**OEP161, Outer envelope pore protein 16-1, chloroplastic in Arabidopsis thaliana [Q9ZV24]**

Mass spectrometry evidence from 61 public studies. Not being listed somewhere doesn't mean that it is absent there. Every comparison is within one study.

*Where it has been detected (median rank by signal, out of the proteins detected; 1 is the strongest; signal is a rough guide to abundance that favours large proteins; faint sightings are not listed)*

- whole plant: no. 460 of 4600 (5 studies, 250 to 1900)
- shoot: no. 550 of 4400 (5 studies, 150 to 1900)
- leaf: no. 390 of 2100 (15 studies, middle half 190 to 700)
- seedling: no. 540 of 3500 (16 studies, middle half 420 to 1100)
- dry seed: no. 490 of 2800 (1 study)
- rosette: no. 540 of 2700 (4 studies, 430 to 580)
- seed: no. 1200 of 7800 (1 study)
- seedling (Arabidopsis thaliana with Actinacidiphila cocklensis): no. 920 of 2400 (1 study)
- seedling (Arabidopsis thaliana with Actinacidiphila bryophytorum): no. 930 of 2400 (1 study)
- embryo: no. 1000 of 1900 (1 study)
- root: no. 2300 of 6600 (5 studies, 1300 to 3700)
- leaf epidermis (Arabidopsis thaliana with Fusarium graminearum): no. 1800 of 3600 (1 study)
- leaf epidermis: no. 1900 of 3700 (1 study)

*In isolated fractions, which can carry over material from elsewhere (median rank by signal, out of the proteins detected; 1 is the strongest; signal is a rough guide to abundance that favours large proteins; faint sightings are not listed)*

- chloroplasts: no. 66 of 3700 (1 study)
- leaf, Golgi apparatus: no. 57 of 730 (1 study)
- leaf, thylakoid membranes: no. 110 of 2000 (1 study)
- shoot, thylakoids: no. 230 of 2600 (1 study)
- inflorescence, nuclei-enriched extract: no. 350 of 3200 (1 study)
- leaf, membranes: no. 420 of 2600 (1 study)
- leaf, chloroplasts: no. 310 of 1400 (1 study)
- leaf, cell wall: no. 660 of 2300 (1 study)
- root, plasma membrane: no. 1400 of 4800 (1 study)

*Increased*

- whole seedlings of Arabidopsis thaliana Col-0 grown 3 days in the dark | 24 h white light vs 0 h (etiolated) | 1.6-fold (n=3)
- whole seedlings of Arabidopsis thaliana Col-0 grown 3 days in the dark | 48 h white light vs 0 h (etiolated) | 2.1-fold (n=3)
- whole seedlings of Arabidopsis thaliana Col-0 grown 3 days in the dark | 72 h white light vs 0 h (etiolated) | 3-fold (n=3)
- whole seedlings of Arabidopsis thaliana Col-0 grown 3 days in the dark | 96 h white light vs 0 h (etiolated) | 3.5-fold (n=3)
- seedlings of Arabidopsis thaliana Col-0 | 150 mM NaCl for 2 days vs untreated, in Col-0 | 2.7-fold (n=3)
- Arabidopsis thaliana plants | nitrogen starvation vs control with nitrogen, in atg5 knockout | 1.9-fold (n=4)
- Arabidopsis thaliana plants | nitrogen starvation vs control with nitrogen, in atg7 knockout | 2.3-fold (n=4)
- Arabidopsis thaliana plants | nitrogen starvation vs control with nitrogen, in atg8 nine-gene mutant | 2.1-fold (n=4)

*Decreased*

- leaves of 28-day-old Arabidopsis thaliana plants | pNHP1 line vs wild type | 1.6-fold (n=3)
- leaves of 28-day-old Arabidopsis thaliana plants | pNHP2 line vs wild type | 1.6-fold (n=3)
- seedlings of Arabidopsis thaliana Col-0 | gun1-101 clpc1 double mutant (20 days) vs wild type (11 days) | 1.9-fold (n=3)
- whole Arabidopsis thaliana plants | var1-1 mutant vs wild type, at 22 °C | 1.5-fold (n=3)
- whole Arabidopsis thaliana plants | var1-1 mutant vs wild type, under cold stress at 12 °C | 1.6-fold (n=3)
- shoots of Arabidopsis thaliana seedlings | 48 h phosphate resupply vs continued phosphate starvation | 1.9-fold (n=4)
- shoots of 14-day-old Arabidopsis thaliana seedlings grown on MS Gelzan plates | proUBQ10::sfGFP-MfnG (OMY-producing) vs wild type | 1.5-fold (n=3)
- Arabidopsis thaliana Col-0 plants | carbon starvation vs control with carbon | 1.9-fold (n=4)
- Arabidopsis thaliana plants | carbon starvation vs control with carbon, in atg7 knockout | 1.5-fold (n=4)

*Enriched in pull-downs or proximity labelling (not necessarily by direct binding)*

- anti-GFP pull-downs from three-week-old Arabidopsis thaliana plants | SWP73B-YFP pull-down vs YFP-only control | 3.5-fold (n=6)
- anti-GFP pull-downs from 3-week-old Arabidopsis thaliana plants | AtMC3-GFP pull-down vs wild-type (no GFP) pull-down, both well-watered | 2.1-fold (n=4)
- anti-GFP pull-downs from 3-week-old Arabidopsis thaliana plants | AtMC3-GFP pull-down vs wild-type (no GFP) pull-down, both after water withdrawal for 5 days | 3.8-fold (n=4)